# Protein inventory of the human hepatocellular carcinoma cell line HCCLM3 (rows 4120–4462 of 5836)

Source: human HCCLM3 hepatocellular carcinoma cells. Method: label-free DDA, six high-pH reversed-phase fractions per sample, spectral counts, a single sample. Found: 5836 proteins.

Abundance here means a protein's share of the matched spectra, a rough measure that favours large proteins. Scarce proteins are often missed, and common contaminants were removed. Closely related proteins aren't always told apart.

| rank | gene name | protein name | amount (ppm) |
| --- | --- | --- | --- |
| 4120 | ORMDL2 | ORM1-like protein 2 | 43 |
| 4121 | BCR | Breakpoint cluster region protein | 43 |
| 4122 | ZNF24 | Zinc finger protein 24 | 43 |
| 4123 | DDX49 | Probable ATP-dependent RNA helicase DDX49 | 43 |
| 4124 | METTL15 | 12S rRNA N(4)-cytidine methyltransferase METTL15 | 43 |
| 4125 | SURF6 | Surfeit locus protein 6 | 43 |
| 4126 | TDP2 | Tyrosyl-DNA phosphodiesterase 2 | 43 |
| 4127 | PON3 | Serum paraoxonase/lactonase 3 | 43 |
| 4128 | RABL3 | Rab-like protein 3 | 43 |
| 4129 | MFSD5 | Molybdate-anion transporter | 43 |
| 4130 | ARMC6 | Armadillo repeat-containing protein 6 | 43 |
| 4131 | CCDC137 | Coiled-coil domain-containing protein 137 | 43 |
| 4132 | RETREG2 | Reticulophagy regulator 2 | 43 |
| 4133 | S100A16 | Protein S100-A16 | 43 |
| 4134 | METTL2A | tRNA N(3)-cytidine methyltransferase METTL2A | 43 |
| 4135 | SLC29A3 | Equilibrative nucleoside transporter 3 | 43 |
| 4136 | ALG5 | Dolichyl-phosphate beta-glucosyltransferase | 43 |
| 4137 | SPC24 | Kinetochore protein Spc24 | 43 |
| 4138 | TMED3 | Transmembrane emp24 domain-containing protein 3 | 43 |
| 4139 | ZKSCAN1 | Zinc finger protein with KRAB and SCAN domains 1 | 43 |
| 4140 | CD68 | Macrosialin | 43 |
| 4141 | UBE2R2 | Ubiquitin-conjugating enzyme E2 R2 | 43 |
| 4142 | TECPR1 | Tectonin beta-propeller repeat-containing protein 1 | 43 |
| 4143 | MICAL1 | [F-actin]-monooxygenase MICAL1 | 43 |
| 4144 | PIGO | GPI ethanolamine phosphate transferase 3, catalytic subunit | 43 |
| 4145 | INTS12 | Integrator complex subunit 12 | 43 |
| 4146 | MRPS17 | Small ribosomal subunit protein uS17m | 43 |
| 4147 | FUNDC2 | FUN14 domain-containing protein 2 | 43 |
| 4148 | WDR13 | WD repeat-containing protein 13 | 43 |
| 4149 | VTI1B | Vesicle transport through interaction with t-SNAREs homolog 1B | 43 |
| 4150 | GPN3 | GPN-loop GTPase 3 | 43 |
| 4151 | RBM7 | RNA-binding protein 7 | 43 |
| 4152 | CGGBP1 | CGG triplet repeat-binding protein 1 | 43 |
| 4153 | GNAQ | Guanine nucleotide-binding protein G(q) subunit alpha | 43 |
| 4154 | PFKFB3 | 6-phosphofructo-2-kinase/fructose-2,6-bisphosphatase 3 | 43 |
| 4155 | KLHL7 | Kelch-like protein 7 | 43 |
| 4156 | PEAR1 | Platelet endothelial aggregation receptor 1 | 43 |
| 4157 | SOWAHC | Ankyrin repeat domain-containing protein SOWAHC | 43 |
| 4158 | OTULIN | Ubiquitin thioesterase otulin | 43 |
| 4159 | NME6 | Nucleoside diphosphate kinase 6 | 43 |
| 4160 | PDIA2 | Protein disulfide-isomerase A2 | 43 |
| 4161 | DDX60L | Probable ATP-dependent RNA helicase DDX60-like | 43 |
| 4162 | KIAA1217 | Sickle tail protein homolog | 43 |
| 4163 | NLRX1 | NLR family member X1 | 43 |
| 4164 | ARHGAP18 | Rho GTPase-activating protein 18 | 43 |
| 4165 | FAM120B | Constitutive coactivator of peroxisome proliferator-activated receptor gamma | 43 |
| 4166 | CCNH | Cyclin-H | 43 |
| 4167 | PPP1R12C | Protein phosphatase 1 regulatory subunit 12C | 43 |
| 4168 | TANGO6 | Transport and Golgi organization protein 6 homolog | 43 |
| 4169 | SDAD1 | Protein SDA1 homolog | 43 |
| 4170 | ALDH4A1 | Delta-1-pyrroline-5-carboxylate dehydrogenase, mitochondrial | 43 |
| 4171 | ABCC4 | ATP-binding cassette sub-family C member 4 | 43 |
| 4172 | SAP18 | Histone deacetylase complex subunit SAP18 | 43 |
| 4173 | PTPMT1 | Phosphatidylglycerophosphatase and protein-tyrosine phosphatase 1 | 43 |
| 4174 | MRPL19 | Large ribosomal subunit protein bL19m | 43 |
| 4175 | WDR91 | WD repeat-containing protein 91 | 43 |
| 4176 | ARHGDIB | Rho GDP-dissociation inhibitor 2 | 43 |
| 4177 | NDUFB1 | NADH dehydrogenase [ubiquinone] 1 beta subcomplex subunit 1 | 43 |
| 4178 | TMEM115 | Transmembrane protein 115 | 43 |
| 4179 | DDRGK1 | DDRGK domain-containing protein 1 | 43 |
| 4180 | MTMR12 | Myotubularin-related protein 12 | 43 |
| 4181 | SPANXA1 | Sperm protein associated with the nucleus on the X chromosome A | 43 |
| 4182 | ATP5PD | ATP synthase peripheral stalk subunit d, mitochondrial | 43 |
| 4183 | MRPL41 | Large ribosomal subunit protein mL41 | 43 |
| 4184 | PIGR | Polymeric immunoglobulin receptor | 43 |
| 4185 | FERMT1 | Fermitin family homolog 1 | 43 |
| 4186 | PPP1R9B | Neurabin-2 | 43 |
| 4187 | CNN3 | Calponin-3 | 43 |
| 4188 | TRA2A | Transformer-2 protein homolog alpha | 43 |
| 4189 | RAB12 | Ras-related protein Rab-12 | 43 |
| 4190 | GIT2 | ARF GTPase-activating protein GIT2 | 43 |
| 4191 | RAB4B | Ras-related protein Rab-4B | 43 |
| 4192 | PPIH | Peptidyl-prolyl cis-trans isomerase H | 43 |
| 4193 | EFNB1 | Ephrin-B1 | 43 |
| 4194 | APOO | MICOS complex subunit MIC26 | 43 |
| 4195 | EPG5 | Ectopic P granules protein 5 homolog | 43 |
| 4196 | PEX3 | Peroxisomal biogenesis factor 3 | 43 |
| 4197 | SUMF2 | Inactive C-alpha-formylglycine-generating enzyme 2 | 43 |
| 4198 | GLMN | Glomulin | 43 |
| 4199 | TMEM209 | Transmembrane protein 209 | 43 |
| 4200 | PECR | Peroxisomal trans-2-enoyl-CoA reductase | 43 |
| 4201 | TMEM168 | Transmembrane protein 168 | 43 |
| 4202 | MIOS | GATOR2 complex protein MIOS | 43 |
| 4203 | OXSM | 3-oxoacyl-[acyl-carrier-protein] synthase, mitochondrial | 43 |
| 4204 | GTSE1 | G2 and S phase-expressed protein 1 | 43 |
| 4205 | GLTP | Glycolipid transfer protein | 43 |
| 4206 | SLC39A1 | Zinc transporter ZIP1 | 43 |
| 4207 | DNPH1 | 5-hydroxymethyl-dUMP N-hydrolase | 43 |
| 4208 | IKBKG | NF-kappa-B essential modulator | 43 |
| 4209 | TIMM13 | Mitochondrial import inner membrane translocase subunit Tim13 | 43 |
| 4210 | IPO13 | Importin-13 | 43 |
| 4211 | ZNF830 | Zinc finger protein 830 | 43 |
| 4212 | GTPBP10 | GTP-binding protein 10 | 43 |
| 4213 | ORC5 | Origin recognition complex subunit 5 | 43 |
| 4214 | SH3BGRL | Adapter SH3BGRL | 43 |
| 4215 | PEX14 | Peroxisomal membrane protein PEX14 | 43 |
| 4216 | CD22 | B-cell receptor CD22 | 43 |
| 4217 | ARF5 | ADP-ribosylation factor 5 | 43 |
| 4218 | INPP1 | Inositol polyphosphate 1-phosphatase | 43 |
| 4219 | NDUFA8 | NADH dehydrogenase [ubiquinone] 1 alpha subcomplex subunit 8 | 43 |
| 4220 | MRPL28 | Large ribosomal subunit protein bL28m | 43 |
| 4221 | ZMYND11 | Zinc finger MYND domain-containing protein 11 | 43 |
| 4222 | RNASEH2B | Ribonuclease H2 subunit B | 43 |
| 4223 | XXYLT1 | Xyloside xylosyltransferase 1 | 43 |
| 4224 | MTMR14 | Phosphatidylinositol-3,5-bisphosphate 3-phosphatase MTMR14 | 43 |
| 4225 | SLC44A1 | Choline transporter-like protein 1 | 43 |
| 4226 | PEX13 | Peroxisomal membrane protein PEX13 | 43 |
| 4227 | PRPF18 | Pre-mRNA-splicing factor 18 | 43 |
| 4228 | MIEN1 | Migration and invasion enhancer 1 | 43 |
| 4229 | CCM2 | Cerebral cavernous malformations 2 protein | 43 |
| 4230 | COMMD5 | COMM domain-containing protein 5 | 43 |
| 4231 | POLR3F | DNA-directed RNA polymerase III subunit RPC6 | 43 |
| 4232 | KCTD10 | BTB/POZ domain-containing adapter for CUL3-mediated RhoA degradation protein 3 | 43 |
| 4233 | STEEP1 | STING ER exit protein | 43 |
| 4234 | DCP1A | mRNA-decapping enzyme 1A | 43 |
| 4235 | MED4 | Mediator of RNA polymerase II transcription subunit 4 | 43 |
| 4236 | CUTC | Copper homeostasis protein cutC homolog | 43 |
| 4237 | MTPAP | Poly(A) RNA polymerase, mitochondrial | 43 |
| 4238 | PIH1D1 | PIH1 domain-containing protein 1 | 43 |
| 4239 | KCTD5 | BTB/POZ domain-containing protein KCTD5 | 43 |
| 4240 | THYN1 | Thymocyte nuclear protein 1 | 43 |
| 4241 | HSPB8 | Heat shock protein beta-8 | 43 |
| 4242 | GNL3L | Guanine nucleotide-binding protein-like 3-like protein | 43 |
| 4243 | ZNRD2 | Protein ZNRD2 | 43 |
| 4244 | ARL2 | ADP-ribosylation factor-like protein 2 | 43 |
| 4245 | RNASET2 | Ribonuclease T2 | 43 |
| 4246 | LRRFIP2 | Leucine-rich repeat flightless-interacting protein 2 | 43 |
| 4247 | UBP1 | Upstream-binding protein 1 | 43 |
| 4248 | RAB13 | Ras-related protein Rab-13 | 43 |
| 4249 | ERLIN1 | Erlin-1 | 43 |
| 4250 | KDELR1 | ER lumen protein-retaining receptor 1 | 43 |
| 4251 | HUS1 | Checkpoint protein HUS1 | 43 |
| 4252 | TMEM164 | Transmembrane protein 164 | 43 |
| 4253 | NDUFB4 | NADH dehydrogenase [ubiquinone] 1 beta subcomplex subunit 4 | 43 |
| 4254 | MMAA | Methylmalonic aciduria type A protein, mitochondrial | 43 |
| 4255 | ZFYVE28 | Lateral signaling target protein 2 homolog | 43 |
| 4256 | AK3 | GTP:AMP phosphotransferase AK3, mitochondrial | 43 |
| 4257 | CYBA | Cytochrome b-245 light chain | 43 |
| 4258 | ATP6V1G1 | V-type proton ATPase subunit G 1 | 43 |
| 4259 | ITM2B | Integral membrane protein 2B | 43 |
| 4260 | TMSB4X | Thymosin beta-4 | 43 |
| 4261 | PPP1R14B | Protein phosphatase 1 regulatory subunit 14B | 43 |
| 4262 | PPHLN1 | Periphilin-1 | 43 |
| 4263 | OVCA2 | Esterase OVCA2 | 43 |
| 4264 | SH3BGRL3 | SH3 domain-binding glutamic acid-rich-like protein 3 | 43 |
| 4265 | HIGD1A | HIG1 domain family member 1A, mitochondrial | 43 |
| 4266 | RRP15 | RRP15-like protein | 43 |
| 4267 | CLN6 | Ceroid-lipofuscinosis neuronal protein 6 | 43 |
| 4268 | DBI | Acyl-CoA-binding protein | 43 |
| 4269 | GNG2 | Guanine nucleotide-binding protein G(I)/G(S)/G(O) subunit gamma-2 | 43 |
| 4270 | CD59 | CD59 glycoprotein | 43 |
| 4271 | CCDC186 | Coiled-coil domain-containing protein 186 | 43 |
| 4272 | ARHGEF18 | Rho guanine nucleotide exchange factor 18 | 43 |
| 4273 | SNAPIN | SNARE-associated protein Snapin | 37 |
| 4274 | MMGT1 | ER membrane protein complex subunit 5 | 37 |
| 4275 | NHSL3 | NHS-like protein 3 | 37 |
| 4276 | MDFIC | MyoD family inhibitor domain-containing protein | 37 |
| 4277 | DNAJC17 | DnaJ homolog subfamily C member 17 | 37 |
| 4278 | HNF1A | Hepatocyte nuclear factor 1-alpha | 37 |
| 4279 | POLR2H | DNA-directed RNA polymerases I, II, and III subunit RPABC3 | 37 |
| 4280 | PLAAT3 | Phospholipase A and acyltransferase 3 | 37 |
| 4281 | RIOK3 | Serine/threonine-protein kinase RIO3 | 37 |
| 4282 | TM7SF3 | Transmembrane 7 superfamily member 3 | 37 |
| 4283 | KIF3C | Kinesin-like protein KIF3C | 37 |
| 4284 | BLM | RecQ-like DNA helicase BLM | 37 |
| 4285 | ASB9 | Ankyrin repeat and SOCS box protein 9 | 37 |
| 4286 | CKS1B | Cyclin-dependent kinases regulatory subunit 1 | 37 |
| 4287 | INTS11 | Integrator complex subunit 11 | 37 |
| 4288 | GOLGA7 | Golgin subfamily A member 7 | 37 |
| 4289 | SLC17A5 | Sialin | 37 |
| 4290 | DRAP1 | Dr1-associated corepressor | 37 |
| 4291 | TMUB2 | Transmembrane and ubiquitin-like domain-containing protein 2 | 37 |
| 4292 | WBP2 | WW domain-binding protein 2 | 37 |
| 4293 | ISOC2 | Isochorismatase domain-containing protein 2 | 37 |
| 4294 | NDUFC2 | NADH dehydrogenase [ubiquinone] 1 subunit C2 | 37 |
| 4295 | BET1 | BET1 homolog | 37 |
| 4296 | STX17 | Syntaxin-17 | 37 |
| 4297 | CYBC1 | Cytochrome b-245 chaperone 1 | 37 |
| 4298 | SIGMAR1 | Sigma non-opioid intracellular receptor 1 | 37 |
| 4299 | SPOUT1 | 28S rRNA (uridine-N(3))-methyltransferase | 37 |
| 4300 | TNFAIP3 | Tumor necrosis factor alpha-induced protein 3 | 37 |
| 4301 | TK2 | Thymidine kinase 2, mitochondrial | 37 |
| 4302 | RAB3IL1 | Guanine nucleotide exchange factor for Rab-3A | 37 |
| 4303 | TMEM38B | Trimeric intracellular cation channel type B | 37 |
| 4304 | RNF126 | E3 ubiquitin-protein ligase RNF126 | 37 |
| 4305 | POP4 | Ribonuclease P protein subunit p29 | 37 |
| 4306 | ZNF22 | Zinc finger protein 22 | 37 |
| 4307 | TIMM17B | Mitochondrial import inner membrane translocase subunit Tim17-B | 37 |
| 4308 | ISG15 | Ubiquitin-like protein ISG15 | 37 |
| 4309 | SPP1 | Osteopontin | 37 |
| 4310 | COX5A | Cytochrome c oxidase subunit 5A, mitochondrial | 37 |
| 4311 | MXRA7 | Matrix-remodeling-associated protein 7 | 37 |
| 4312 | POLG2 | DNA polymerase subunit gamma-2 | 37 |
| 4313 | CNOT7 | CCR4-NOT transcription complex subunit 7 | 37 |
| 4314 | LYZ | Lysozyme C | 37 |
| 4315 | PSME3IP1 | PSME3-interacting protein | 37 |
| 4316 | MAP1LC3B2 | Microtubule-associated protein 1 light chain 3 beta 2 | 37 |
| 4317 | ATP5MK | ATP synthase F(0) complex subunit k, mitochondrial | 37 |
| 4318 | DHRSX | Polyprenol dehydrogenase | 37 |
| 4319 | CERS6 | Ceramide synthase 6 | 37 |
| 4320 | SLC39A14 | Metal cation symporter ZIP14 | 37 |
| 4321 | B2M | Beta-2-microglobulin | 37 |
| 4322 | GNG10 | Guanine nucleotide-binding protein G(I)/G(S)/G(O) subunit gamma-10 | 37 |
| 4323 | NDUFB7 | NADH dehydrogenase [ubiquinone] 1 beta subcomplex subunit 7 | 37 |
| 4324 | SRSF10 | Serine/arginine-rich splicing factor 10 | 37 |
| 4325 | TIMM23/TIMM23B | Mitochondrial import inner membrane translocase subunit Tim23 | 37 |
| 4326 | TAX1BP3 | Tax1-binding protein 3 | 37 |
| 4327 | NDUFA4 | Cytochrome c oxidase subunit NDUFA4 | 37 |
| 4328 | AURKB | Aurora kinase B | 37 |
| 4329 | UIMC1 | BRCA1-A complex subunit RAP80 | 37 |
| 4330 | ADH1C | Alcohol dehydrogenase 1C | 37 |
| 4331 | C1GALT1C1 | C1GALT1-specific chaperone 1 | 37 |
| 4332 | ZBTB7B | Zinc finger and BTB domain-containing protein 7B | 37 |
| 4333 | PNKD | Probable thioesterase PNKD | 37 |
| 4334 | GADD45GIP1 | Large ribosomal subunit protein mL64 | 37 |
| 4335 | GCDH | Glutaryl-CoA dehydrogenase, mitochondrial | 37 |
| 4336 | ARSA | Arylsulfatase A | 37 |
| 4337 | H1-1 | Histone H1.1 | 37 |
| 4338 | PLPP2 | Phospholipid phosphatase 2 | 37 |
| 4339 | SDHC | Succinate dehydrogenase cytochrome b560 subunit, mitochondrial | 37 |
| 4340 | MGST2 | Microsomal glutathione S-transferase 2 | 37 |
| 4341 | UQCR10 | Cytochrome b-c1 complex subunit 9 | 37 |
| 4342 | UQCRB | Cytochrome b-c1 complex subunit 7 | 37 |
| 4343 | NDUFB3 | NADH dehydrogenase [ubiquinone] 1 beta subcomplex subunit 3 | 37 |
| 4344 | LAMTOR5 | Ragulator complex protein LAMTOR5 | 37 |
| 4345 | EI24 | Etoposide-induced protein 2.4 homolog | 37 |
| 4346 | FXN | Frataxin, mitochondrial | 37 |
| 4347 | LGALS9 | Galectin-9 | 37 |
| 4348 | ZNF7 | Zinc finger protein 7 | 37 |
| 4349 | PPP4R3B | Serine/threonine-protein phosphatase 4 regulatory subunit 3B | 37 |
| 4350 | NEDD8 | Ubiquitin-like protein NEDD8 | 37 |
| 4351 | ISY1 | Pre-mRNA-splicing factor ISY1 homolog | 37 |
| 4352 | SLC67A1 | Solute carrier family 67 member A1 | 37 |
| 4353 | TMEM109 | Voltage-gated monoatomic cation channel TMEM109 | 37 |
| 4354 | MLST8 | Target of rapamycin complex subunit LST8 | 37 |
| 4355 | AGMAT | Guanidino acid hydrolase, mitochondrial | 37 |
| 4356 | DPH2 | 2-(3-amino-3-carboxypropyl)histidine synthase subunit 2 | 37 |
| 4357 | MED15 | Mediator of RNA polymerase II transcription subunit 15 | 37 |
| 4358 | FGD4 | FYVE, RhoGEF and PH domain-containing protein 4 | 37 |
| 4359 | FRRS1 | Ferric-chelate reductase 1 | 37 |
| 4360 | C11orf98 | Uncharacterized protein C11orf98 | 37 |
| 4361 | CD47 | Leukocyte surface antigen CD47 | 37 |
| 4362 | NOL7 | U3 small nucleolar RNA-associated protein NOL7 | 37 |
| 4363 | BCL3 | B-cell lymphoma 3 protein | 37 |
| 4364 | ARK2N | Protein ARK2N | 37 |
| 4365 | ZNF143 | Zinc finger protein 143 | 37 |
| 4366 | ZNF740 | Zinc finger protein 740 | 37 |
| 4367 | PIP4P1 | Type 1 phosphatidylinositol 4,5-bisphosphate 4-phosphatase | 37 |
| 4368 | GXYLT1 | Glucoside xylosyltransferase 1 | 37 |
| 4369 | STX3 | Syntaxin-3 | 37 |
| 4370 | TAF10 | Transcription initiation factor TFIID subunit 10 | 37 |
| 4371 | GPX4 | Phospholipid hydroperoxide glutathione peroxidase GPX4 | 37 |
| 4372 | TRMT11 | tRNA (guanine(10)-N(2))-methyltransferase TRMT11 | 37 |
| 4373 | SEC61B | Protein transport protein Sec61 subunit beta | 37 |
| 4374 | DNAJC1 | DnaJ homolog subfamily C member 1 | 37 |
| 4375 | CASP9 | Caspase-9 | 37 |
| 4376 | SLC25A16 | Solute carrier family 25 member 16 | 37 |
| 4377 | BET1L | BET1-like protein | 37 |
| 4378 | NECAP2 | Adaptin ear-binding coat-associated protein 2 | 37 |
| 4379 | UBE2G2 | Ubiquitin-conjugating enzyme E2 G2 | 37 |
| 4380 | PCNP | PEST proteolytic signal-containing nuclear protein | 37 |
| 4381 | SLC51B | Organic solute transporter subunit beta | 37 |
| 4382 | NFKBIB | NF-kappa-B inhibitor beta | 37 |
| 4383 | RBX1 | E3 ubiquitin-protein ligase RBX1 | 37 |
| 4384 | NDUFV2 | NADH dehydrogenase [ubiquinone] flavoprotein 2, mitochondrial | 37 |
| 4385 | TCEAL3 | Transcription elongation factor A protein-like 3 | 37 |
| 4386 | TMBIM6 | Bax inhibitor 1 | 37 |
| 4387 | TSPAN13 | Tetraspanin-13 | 37 |
| 4388 | MRPS10 | Small ribosomal subunit protein uS10m | 37 |
| 4389 | TCEAL4 | Transcription elongation factor A protein-like 4 | 37 |
| 4390 | PTPRA | Receptor-type tyrosine-protein phosphatase alpha | 37 |
| 4391 | CRKL | Crk-like protein | 37 |
| 4392 | MAPKAPK2 | MAP kinase-activated protein kinase 2 | 37 |
| 4393 | PRKACB | cAMP-dependent protein kinase catalytic subunit beta | 37 |
| 4394 | NAV3 | Neuron navigator 3 | 37 |
| 4395 | NCOR1 | Nuclear receptor corepressor 1 | 37 |
| 4396 | UNC13D | Protein unc-13 homolog D | 37 |
| 4397 | ANKRD52 | Serine/threonine-protein phosphatase 6 regulatory ankyrin repeat subunit C | 37 |
| 4398 | SETD2 | Histone-lysine N-methyltransferase SETD2 | 37 |
| 4399 | ZNF609 | Zinc finger protein 609 | 37 |
| 4400 | FKBP9 | Peptidyl-prolyl cis-trans isomerase FKBP9 | 37 |
| 4401 | CENPB | Major centromere autoantigen B | 37 |
| 4402 | TTYH2 | Protein tweety homolog 2 | 37 |
| 4403 | BDH2 | Dehydrogenase/reductase SDR family member 6 | 37 |
| 4404 | ZFTRAF1 | Zinc finger TRAF-type-containing protein 1 | 37 |
| 4405 | NCOA4 | Nuclear receptor coactivator 4 | 37 |
| 4406 | CYP51A1 | Lanosterol 14-alpha demethylase | 37 |
| 4407 | ARHGAP21 | Rho GTPase-activating protein 21 | 37 |
| 4408 | NCAPH2 | Condensin-2 complex subunit H2 | 37 |
| 4409 | PLEKHA7 | Pleckstrin homology domain-containing family A member 7 | 37 |
| 4410 | CEP85 | Centrosomal protein of 85 kDa | 37 |
| 4411 | PRMT9 | Protein arginine N-methyltransferase 9 | 37 |
| 4412 | RALGAPB | Ral GTPase-activating protein subunit beta | 37 |
| 4413 | MIB1 | E3 ubiquitin-protein ligase MIB1 | 37 |
| 4414 | PHKA2 | Phosphorylase b kinase regulatory subunit alpha, liver isoform | 37 |
| 4415 | RAPGEF6 | Rap guanine nucleotide exchange factor 6 | 37 |
| 4416 | SMARCAL1 | SWI/SNF-related matrix-associated actin-dependent regulator of chromatin subfamily A-like protein 1 | 37 |
| 4417 | RAB29 | Ras-related protein Rab-7L1 | 37 |
| 4418 | TFE3 | Transcription factor E3 | 37 |
| 4419 | ZNF668 | Zinc finger protein 668 | 37 |
| 4420 | NSL1 | Kinetochore-associated protein NSL1 homolog | 37 |
| 4421 | MRRF | Ribosome-recycling factor, mitochondrial | 37 |
| 4422 | NSUN4 | 5-cytosine rRNA methyltransferase NSUN4 | 37 |
| 4423 | ARHGEF40 | Rho guanine nucleotide exchange factor 40 | 37 |
| 4424 | UBE3B | Ubiquitin-protein ligase E3B | 37 |
| 4425 | OGFOD3 | 2-oxoglutarate and iron-dependent oxygenase domain-containing protein 3 | 37 |
| 4426 | TRIM32 | E3 ubiquitin-protein ligase TRIM32 | 37 |
| 4427 | PPP2R3A | Serine/threonine-protein phosphatase 2A regulatory subunit B'' subunit alpha | 37 |
| 4428 | UBE2G1 | Ubiquitin-conjugating enzyme E2 G1 | 37 |
| 4429 | SLC1A4 | Neutral amino acid transporter A | 37 |
| 4430 | POU2F1 | POU domain, class 2, transcription factor 1 | 37 |
| 4431 | ERCC1 | DNA excision repair protein ERCC-1 | 37 |
| 4432 | TRMU | Mitochondrial tRNA-specific 2-thiouridylase 1 | 37 |
| 4433 | TIMM8A | Mitochondrial import inner membrane translocase subunit Tim8 A | 37 |
| 4434 | RIMOC1 | RAB7A-interacting MON1-CCZ1 complex subunit 1 | 37 |
| 4435 | MYRF | Myelin regulatory factor | 37 |
| 4436 | MBD2 | Methyl-CpG-binding domain protein 2 | 37 |
| 4437 | NFAT5 | Nuclear factor of activated T-cells 5 | 37 |
| 4438 | ZNF888 | Zinc finger protein 888 | 37 |
| 4439 | GSTCD | Glutathione S-transferase C-terminal domain-containing protein | 37 |
| 4440 | ITFG2 | KICSTOR complex protein ITFG2 | 37 |
| 4441 | CAMKK2 | Calcium/calmodulin-dependent protein kinase kinase 2 | 37 |
| 4442 | HYCC1 | Hyccin | 37 |
| 4443 | RBPJ | Recombining binding protein suppressor of hairless | 37 |
| 4444 | NADSYN1 | Glutamine-dependent NAD(+) synthetase | 37 |
| 4445 | ALKBH5 | RNA demethylase ALKBH5 | 37 |
| 4446 | PHACTR4 | Phosphatase and actin regulator 4 | 37 |
| 4447 | CCDC97 | Coiled-coil domain-containing protein 97 | 37 |
| 4448 | NUSAP1 | Nucleolar and spindle-associated protein 1 | 37 |
| 4449 | SAP130 | Histone deacetylase complex subunit SAP130 | 37 |
| 4450 | SP110 | Sp110 nuclear body protein | 37 |
| 4451 | MRPL3 | Large ribosomal subunit protein uL3m | 37 |
| 4452 | SMC6 | Structural maintenance of chromosomes protein 6 | 37 |
| 4453 | AFG2B | ATPase family gene 2 protein homolog B | 37 |
| 4454 | OSGEP | tRNA N6-adenosine threonylcarbamoyltransferase | 37 |
| 4455 | SAP30BP | SAP30-binding protein | 37 |
| 4456 | PHF8 | Histone lysine demethylase PHF8 | 37 |
| 4457 | NOP16 | Nucleolar protein 16 | 37 |
| 4458 | THBS3 | Thrombospondin-3 | 37 |
| 4459 | PDCL | Phosducin-like protein | 37 |
| 4460 | EML3 | Echinoderm microtubule-associated protein-like 3 | 37 |
| 4461 | CORO2A | Coronin-2A | 37 |
| 4462 | RAD54B | DNA repair and recombination protein RAD54B | 37 |